Gallus gallus glutathione S-transferase LANCL1 (NP_001026416.3)

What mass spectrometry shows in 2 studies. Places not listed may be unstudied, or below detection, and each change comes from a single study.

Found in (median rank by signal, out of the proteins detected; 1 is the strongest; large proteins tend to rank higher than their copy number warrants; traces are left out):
- egg tooth; no. 420 of 1400 (1 study)
- upper beak epithelium; no. 450 of 1500 (1 study)
- DF-1 cells (Gallus gallus with Infectious bursal disease virus); no. 1700 of 2900 (1 study)
- DF-1 cells; no. 1800 of 2800 (1 study)